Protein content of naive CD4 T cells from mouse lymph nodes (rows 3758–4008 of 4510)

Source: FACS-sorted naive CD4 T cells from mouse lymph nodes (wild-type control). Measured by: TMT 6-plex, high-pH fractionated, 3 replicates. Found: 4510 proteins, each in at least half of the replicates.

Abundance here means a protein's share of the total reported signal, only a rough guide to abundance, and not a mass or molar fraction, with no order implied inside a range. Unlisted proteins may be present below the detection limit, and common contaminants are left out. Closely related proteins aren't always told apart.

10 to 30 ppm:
* Actr1b Beta-centractin
* Acyp1 Acylphosphatase-1
* Adat1 tRNA-specific adenosine deaminase 1
* Aebp2 Zinc finger protein AEBP2
* Akt2 RAC-beta serine/threonine-protein kinase
* Ankrd28 Serine/threonine-protein phosphatase 6 regulatory ankyrin repeat subunit A
* Anks1a Ankyrin repeat and SAM domain-containing protein 1A
* Ap3m1 AP-3 complex subunit mu-1
* Arhgap5 Rho GTPase-activating protein 5
* Arl14ep ARL14 effector protein
* Armc1 Armadillo repeat-containing protein 1
* Atp6v1d V-type proton ATPase subunit D
* Atxn3 Ataxin-3
* Bag5 BAG family molecular chaperone regulator 5
* Bcas2 Pre-mRNA-splicing factor SPF27
* Bcl9 B-cell CLL/lymphoma 9 protein
* Bltp2 Bridge-like lipid transfer protein family member 2
* Bltp3b Bridge-like lipid transfer protein family member 3B
* Bola2 BolA-like protein 2
* Btla B- and T-lymphocyte attenuator
* Capn15 Calpain-15
* Ccdc51 Mitochondrial potassium channel
* Ccdc77 Coiled-coil domain-containing protein 77
* Cenpt Centromere protein T
* Cep128 Centrosomal protein of 128 kDa
* Cep85 Centrosomal protein of 85 kDa
* Cfap97 Cilia- and flagella-associated protein 97
* Chmp7 Charged multivesicular body protein 7
* Churc1 Protein Churchill
* Clcc1 Chloride channel CLIC-like protein 1
* Clip2 CAP-Gly domain-containing linker protein 2
* Clk4 Dual specificity protein kinase CLK4
* Cnnm3 Metal transporter CNNM3
* Cnst Consortin
* Cog2 Conserved oligomeric Golgi complex subunit 2
* Coq8b Atypical kinase COQ8B, mitochondrial
* Csnk1d Casein kinase I isoform delta
* Ctdspl2 CTD small phosphatase-like protein 2
* Ctse Cathepsin E
* Cutc Copper homeostasis protein cutC homolog
* Cyb5a Cytochrome b5
* Cyth3 Cytohesin-3
* D17h6s53e Uncharacterized protein C6orf47 homolog
* Daxx Death domain-associated protein 6
* Dcaf6 DDB1- and CUL4-associated factor 6
* Dcakd Dephospho-CoA kinase domain-containing protein
* Dcun1d3 DCN1-like protein 3
* Ddhd2 Triacylglycerol hydrolase DDHD2
* Ddx20 Probable ATP-dependent RNA helicase DDX20
* Ddx50 ATP-dependent RNA helicase DDX50
* Depdc5 GATOR1 complex protein DEPDC5
* Dhodh Dihydroorotate dehydrogenase (quinone), mitochondrial
* Dnm3 Dynamin-3
* Dpm3 Dolichol-phosphate mannosyltransferase subunit 3
* Dtx3l E3 ubiquitin-protein ligase DTX3L
* Dxo Decapping and exoribonuclease protein
* Eif2ak2 Interferon-induced, double-stranded RNA-activated protein kinase
* Eif2b2 Translation initiation factor eIF2B subunit beta
* Eif2s3y Eukaryotic translation initiation factor 2 subunit 3, Y-linked
* Esf1 ESF1 homolog
* Extl3 Exostosin-like 3
* Fbxo38 F-box only protein 38
* Flcn Folliculin
* Flnc Filamin-C
* Fnta Protein farnesyltransferase/geranylgeranyltransferase type-1 subunit alpha
* Foxn3 Forkhead box protein N3
* Foxo3 Forkhead box protein O3
* Fth1 Ferritin heavy chain
* Glrx5 Glutaredoxin-related protein 5, mitochondrial
* Gpatch4 G patch domain-containing protein 4
* Gse1 Genetic suppressor element 1
* Heatr5a HEAT repeat-containing protein 5A
* Hirip3 HIRA-interacting protein 3
* Hmox2 Heme oxygenase 2
* Hook1 Protein Hook homolog 1
* Hsf1 Heat shock factor protein 1
* Hsh2d Hematopoietic SH2 domain-containing protein
* Il1rap Interleukin-1 receptor accessory protein
* Il6st Interleukin-6 receptor subunit beta
* Inpp5k Inositol polyphosphate 5-phosphatase K
* Irak1 Interleukin-1 receptor-associated kinase 1
* Irf4 Interferon regulatory factor 4
* Isg20l2 Interferon-stimulated 20 kDa exonuclease-like 2
* Itpa Inosine triphosphate pyrophosphatase
* Kat2b Histone acetyltransferase KAT2B
* Kdm5b Lysine-specific demethylase 5B
* Khnyn Protein KHNYN
* Kif3b Kinesin-like protein KIF3B
* Klc3 Kinesin light chain 3
* Klhdc4 Kelch domain-containing protein 4
* Klhl36 Kelch-like protein 36
* Klhl42 Kelch-like protein 42
* Knop1 Lysine-rich nucleolar protein 1
* Kpna2 Importin subunit alpha-1
* Krit1 Krev interaction trapped protein 1
* Lamtor2 Ragulator complex protein LAMTOR2
* Letmd1 LETM1 domain-containing protein 1
* Lgals8 Galectin-8
* Lgmn Legumain
* Lrrfip2 Leucine-rich repeat flightless-interacting protein 2
* Maco1 Macoilin
* Magoh/Magohb Protein mago nashi homolog
* Mapre2 Microtubule-associated protein RP/EB family member 2
* Mark3 MAP/microtubule affinity-regulating kinase 3
* Mars2 Methionine--tRNA ligase, mitochondrial
* Mavs Mitochondrial antiviral-signaling protein
* Meak7 MTOR-associated protein MEAK7
* Med25 Mediator of RNA polymerase II transcription subunit 25
* Mettl6 tRNA N(3)-cytidine methyltransferase METTL6
* Mipep Mitochondrial intermediate peptidase
* Mlst8 Target of rapamycin complex subunit LST8
* Mmaa Methylmalonic aciduria type A homolog, mitochondrial
* Mnat1 CDK-activating kinase assembly factor MAT1
* Morf4l1 Mortality factor 4-like protein 1
* Mrps11 Small ribosomal subunit protein uS11m
* Mrps2 Small ribosomal subunit protein uS2m
* Ncapd3 Condensin-2 complex subunit D3
* Ncf4 Neutrophil cytosol factor 4
* Nckap1 Nck-associated protein 1
* Ndc1 Nucleoporin NDC1
* Ndufs7 NADH dehydrogenase [ubiquinone] iron-sulfur protein 7, mitochondrial
* Nfatc2ip NFATC2-interacting protein
* Nlrc5 Protein NLRC5
* Npc1 NPC intracellular cholesterol transporter 1
* Ntmt1 N-terminal Xaa-Pro-Lys N-methyltransferase 1
* Nubp1 Cytosolic Fe-S cluster assembly factor NUBP1
* Nup43 Nucleoporin Nup43
* Ogfod1 Prolyl 3-hydroxylase OGFOD1
* Osbpl5 Oxysterol-binding protein-related protein 5
* Otud7b OTU domain-containing protein 7B
* P2rx7 P2X purinoceptor 7
* Pagr1a PAXIP1-associated glutamate-rich protein 1A
* Parp2 Poly [ADP-ribose] polymerase 2
* Patj InaD-like protein
* Pcgf1 Polycomb group RING finger protein 1
* Pde3b cGMP-inhibited 3',5'-cyclic phosphodiesterase 3B
* Pex11b Peroxisomal membrane protein 11B
* Pex3 Peroxisomal biogenesis factor 3
* Phc2 Polyhomeotic-like protein 2
* Phf23 PHD finger protein 23
* Phf8 Histone lysine demethylase PHF8
* Phykpl 5-phosphohydroxy-L-lysine phospho-lyase
* Pias2 E3 SUMO-protein ligase PIAS2
* Plekha1 Pleckstrin homology domain-containing family A member 1
* Plpp6 Polyisoprenoid diphosphate/phosphate phosphohydrolase PLPP6
* Polr3e DNA-directed RNA polymerase III subunit RPC5
* Prdm10 PR domain zinc finger protein 10
* Prpf39 Pre-mRNA-processing factor 39
* Psme4 Proteasome activator complex subunit 4
* Ptpn22 Tyrosine-protein phosphatase non-receptor type 22
* Pts 6-pyruvoyl tetrahydrobiopterin synthase
* Pum3 Pumilio homolog 3
* Pura Transcriptional activator protein Pur-alpha
* Qrich1 Transcriptional regulator QRICH1
* R3hcc1 R3H and coiled-coil domain-containing protein 1
* Rab5b Ras-related protein Rab-5B
* Rabep1 Rab GTPase-binding effector protein 1
* Rabepk Rab9 effector protein with kelch motifs
* Rarg/Rara/Rarb Retinoic acid receptor gamma
* Rassf1 Ras association domain-containing protein 1
* Rbm48 RNA-binding protein 48
* Rcc1l RCC1-like G exchanging factor-like protein
* Relb Transcription factor RelB
* Rexo1 RNA exonuclease 1 homolog
* Rictor Rapamycin-insensitive companion of mTOR
* Rimoc1 RAB7A-interacting MON1-CCZ1 complex subunit 1
* Riok2 Serine/threonine-protein kinase RIO2
* Rmc1 Regulator of MON1-CCZ1 complex
* Rnasel 2-5A-dependent ribonuclease
* Rnf123 E3 ubiquitin-protein ligase RNF123
* Rnf214 RING finger protein 214
* Rps23 Small ribosomal subunit protein uS12
* Rragc Ras-related GTP-binding protein C
* Rrp36 Ribosomal RNA processing protein 36 homolog
* Rttn Rotatin
* Rufy2 RUN and FYVE domain-containing protein 2
* Sacs Sacsin
* Sap30l Histone deacetylase complex subunit SAP30L
* Sdf2 Stromal cell-derived factor 2
* Selplg P-selectin glycoprotein ligand 1
* Sesn3 Sestrin-3
* Setd3 Actin-histidine N-methyltransferase
* Sidt2 SID1 transmembrane family member 2
* Slc25a10 Mitochondrial dicarboxylate carrier
* Slc25a19 Mitochondrial thiamine pyrophosphate carrier
* Slc25a51 Mitochondrial nicotinamide adenine dinucleotide transporter SLC25A51
* Slc30a7 Zinc transporter 7
* Slc41a3 Solute carrier family 41 member 3
* Smpdl3a Cyclic GMP-AMP phosphodiesterase SMPDL3A
* Snrnp35 U11/U12 small nuclear ribonucleoprotein 35 kDa protein
* Sntb1 Beta-1-syntrophin
* Sorbs1 Sorbin and SH3 domain-containing protein 1
* Spindoc Spindlin interactor and repressor of chromatin-binding protein
* Ssh1 Protein phosphatase Slingshot homolog 1
* Stau1 Double-stranded RNA-binding protein Staufen homolog 1
* Sufu Suppressor of fused homolog
* Supt7l STAGA complex 65 subunit gamma
* Tada3 Transcriptional adapter 3
* Taf3 Transcription initiation factor TFIID subunit 3
* Tango6 Transport and Golgi organization protein 6 homolog
* Tank TRAF family member-associated NF-kappa-B activator
* Tasor2 Protein TASOR 2
* Tbc1d2b TBC1 domain family member 2B
* Tbc1d9b TBC1 domain family member 9B
* Tbrg1 Transforming growth factor beta regulator 1
* Terf2ip Telomeric repeat-binding factor 2-interacting protein 1
* Tgfbr3 Transforming growth factor beta receptor type 3
* Thap12 52 kDa repressor of the inhibitor of the protein kinase
* Thg1l Probable tRNA(His) guanylyltransferase
* Thnsl1 Threonine synthase-like 1
* Timeless Protein timeless homolog
* Tjap1 Tight junction-associated protein 1
* Tmem120a Transmembrane protein 120A
* Tmem126a Transmembrane protein 126A
* Tmem71 Transmembrane protein 71
* Tollip Toll-interacting protein
* Tomm40l Mitochondrial import receptor subunit TOM40B
* Top3a DNA topoisomerase 3-alpha
* Tor4a Torsin-4A
* Tprg1l Tumor protein p63-regulated gene 1-like protein
* Tprkb EKC/KEOPS complex subunit Tprkb
* Tradd Tumor necrosis factor receptor type 1-associated DEATH domain protein
* Trim24 Transcription intermediary factor 1-alpha
* Tubgcp4 Gamma-tubulin complex component 4
* Txk Tyrosine-protein kinase TXK
* Ube2r2 Ubiquitin-conjugating enzyme E2 R2
* Uck2 Uridine-cytidine kinase 2
* Ufsp2 Ufm1-specific protease 2
* Vav3 Guanine nucleotide exchange factor VAV3
* Vrk2 Serine/threonine-protein kinase VRK2
* Wdr7 WD repeat-containing protein 7
* Wdr90 WD repeat-containing protein 90
* Wls Protein wntless homolog
* Xaf1 XIAP-associated factor 1
* Xrcc1 DNA repair protein XRCC1
* Ydjc Carbohydrate deacetylase
* Yju2b Probable splicing factor YJU2B
* Yod1 Ubiquitin thioesterase OTU1
* Zbtb22 Zinc finger and BTB domain-containing protein 22
* Zbtb33 Transcriptional regulator Kaiso
* Zcchc17 Zinc finger CCHC domain-containing protein 17
* Zcchc9 Zinc finger CCHC domain-containing protein 9
* Zfp36l2 mRNA decay activator protein ZFP36L2
* Zfp91 E3 ubiquitin-protein ligase ZFP91
* Znf106 Zinc finger protein 106
* Znf280d Zinc finger protein 280D
* Znf330 Zinc finger protein 330
* Znf511 Zinc finger protein 511
* Znf524 Zinc finger protein 524
* Zrsr2 U2 small nuclear ribonucleoprotein auxiliary factor 35 kDa subunit-related protein 2
* Zrsr2-ps1 U2 small nuclear ribonucleoprotein auxiliary factor 35 kDa subunit-related protein 2-like